## NCU04410, tRNA ligase, Neurospora crassa

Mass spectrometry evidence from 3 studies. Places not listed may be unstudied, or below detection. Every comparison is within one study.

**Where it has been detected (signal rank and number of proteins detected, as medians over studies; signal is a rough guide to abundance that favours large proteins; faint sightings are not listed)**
  mycelium	no. 120 of 3600 (1 study)
  conidia	no. 270 of 3600 (1 study)
  cultured cells	no. 790 of 3200 (2 studies, 650 to 930)